== Mlec (Malectin) in Rattus norvegicus ==

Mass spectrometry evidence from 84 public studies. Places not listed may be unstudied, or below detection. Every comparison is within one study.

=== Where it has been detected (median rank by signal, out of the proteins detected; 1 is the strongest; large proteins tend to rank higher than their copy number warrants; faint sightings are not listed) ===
• cultured neuronal cells	rank 280 of 6300 (1 study)
• INS-1 832/13 cells	rank 300 of 3200 (1 study)
• prostate	rank 480 of 3900 (1 study)
• submandibular gland	rank 560 of 4700 (1 study)
• neurointermediate lobe of pituitary	rank 800 of 7400 (2 studies, 770 to 820)
• trigeminal ganglion	rank 660 of 4800 (1 study)
• NR8383 cells	rank 590 of 3700 (2 studies, 430 to 760)
• bone marrow mesenchymal stromal cells	rank 840 of 7300 (1 study)
• glomerulus	rank 780 of 6200 (1 study)
• testis	rank 600 of 3000 (4 studies, 530 to 720)
• NR8383 macrophages	rank 400 of 1300 (1 study)
• biotube graft	rank 450 of 1600 (1 study)
• atrial cardiomyocytes	rank 760 of 4400 (1 study)
• kidney tubules	rank 900 of 5900 (1 study)
• oligodendrocyte precursor cells	rank 720 of 3400 (1 study)
• liver	rank 710 of 3300 (13 studies, middle half 640 to 1000)
• INS-1E cells	rank 1000 of 6300 (2 studies, 670 to 1300)
• primitive heart tube	rank 1100 of 7100 (1 study)
• spinal cord	rank 970 of 5500 (4 studies, 320 to 2300)
• heart primordium	rank 1100 of 7200 (1 study)
• kidney	rank 890 of 4000 (6 studies, 740 to 1000)
• skeletal muscle	rank 720 of 2600 (2 studies, 670 to 780)
• cardiomyocyte-neuron co-culture	rank 710 of 2500 (1 study)
• cardiomyocytes	rank 890 of 3500 (4 studies, 440 to 1400)
• cardiac fibroblasts	rank 820 of 2800 (1 study)
• lung	rank 1100 of 5100 (3 studies, 1000 to 1600)
• astrocytes	rank 1000 of 3700 (1 study)
• RCS cells	rank 990 of 3400 (1 study)
• blood	rank 630 of 1400 (1 study)
• primary hepatocytes	rank 800 of 2200 (1 study)
• C6 cells	rank 640 of 1300 (1 study)
• cerebellar white matter	rank 1300 of 4900 (1 study)
• liver microtissues	rank 580 of 880 (1 study)
• spleen	rank 1000 of 2600 (1 study)
• INS-1 cells	rank 1500 of 5000 (1 study)
• left atrium	rank 1600 of 5600 (1 study)
• right atrium	rank 1700 of 5700 (1 study)
• cortical neurons	rank 1500 of 4700 (1 study)
• thymus	rank 1400 of 3800 (1 study)
• cerebellum molecular layer	rank 1600 of 5100 (1 study)
• spermatids	rank 1500 of 4200 (1 study)
• colon	rank 1000 of 1800 (1 study)
• medial amygdala	rank 1700 of 4500 (1 study)
• spermatocytes	rank 1700 of 4300 (1 study)
• PC12 cells	rank 1600 of 3600 (1 study)
• hippocampus	rank 1900 of 4600 (8 studies, middle half 1500 to 2200)
• brain	rank 1600 of 3000 (6 studies, 1300 to 2200)
• nucleus accumbens	rank 2200 of 5900 (2 studies, 1900 to 2600)
• Sertoli cells	rank 2000 of 4400 (1 study)
• lateral septum	rank 1800 of 3800 (1 study)
• heart left ventricle	rank 1700 of 3400 (3 studies, 1600 to 2600)
• frontal cortex	rank 2300 of 5800 (2 studies, 2000 to 2600)
• left ventricle	rank 2200 of 5400 (1 study)
• neocortex	rank 1900 of 3300 (1 study)
• heart	rank 2300 of 4500 (6 studies, 1600 to 3100)
• right ventricle	rank 2600 of 5300 (1 study)
• medial prefrontal cortex	rank 2600 of 4500 (1 study)

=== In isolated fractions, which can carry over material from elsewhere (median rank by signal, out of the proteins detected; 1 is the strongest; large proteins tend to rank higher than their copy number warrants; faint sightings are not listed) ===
• L6 myoblasts, membranes	rank 240 of 6200 (1 study)
• INS-1E cells, membranes	rank 610 of 9300 (1 study)
• spermatids, manchette	rank 290 of 1700 (1 study)
• liver, microsomes	rank 1200 of 5400 (1 study)
• brain, synaptic vesicles	rank 930 of 3200 (1 study)
• INS-1E cells, nucleus	rank 1700 of 9300 (1 study)
• frontal cortex, synaptosomes	rank 1700 of 6700 (1 study)

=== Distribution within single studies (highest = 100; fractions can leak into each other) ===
• left atrium 100, right atrium 97, left ventricle 55, right ventricle 38
• liver 100, testis 90, kidney 58, skeletal muscle 42, down to heart 10
• testis 100, kidney 88, skeletal muscle 75, lung 39
• microvascular fragment spheroids 100, angiotumoroids 77, tumor cell spheroids 45
• fractions of INS-1E cells: membranes 100, whole 37, nucleus 29

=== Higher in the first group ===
• angiotumoroid (tumor cells plus microvascular fragments) vs tumor cell spheroid, in angiotumoroids of primary rat breast tumor cells co-cultured with adipose-derived microvascular fragments in low-attachment culture vs spheroids of primary rat breast tumor cells grown in low-attachment culture: 1.5-fold (n=4)

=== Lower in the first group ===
• 7-day myotubes vs undifferentiated myoblasts, in membrane-enriched fraction of rat L6 myoblast cell line differentiated into myotubes: 1.3-fold (n=3)

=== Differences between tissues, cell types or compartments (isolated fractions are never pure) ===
• brain vs liver, in Rattus norvegicus: 2-fold lower (n=3)
• defect callus with scaffold vs contralateral bone, diabetic rats, 21 days, in femoral bone tissue of rats: 1.3-fold lower (n=4)
• membrane fraction vs total lysate, in Rattus norvegicus INS-1E cells: 2.1-fold higher (n=3)
• kidney vs lung, in Rattus norvegicus: 2.4-fold higher (n=8, technical repeats)
• left atrium vs left ventricle, in heart tissue of rats: 1.8-fold higher (n=3)
• liver vs brain, in Rattus norvegicus: 3.5-fold higher (n=8, technical repeats)
• lung vs kidney, in Rattus norvegicus: 2.4-fold lower (n=4)
• skeletal muscle vs liver, both fresh frozen, in Rattus norvegicus: 3-fold lower (n=4)
• right atrium vs right ventricle, in heart tissue of rats: 2.5-fold higher (n=3)
• skeletal muscle vs heart, in Rattus norvegicus: 4.7-fold higher (n=8, technical repeats)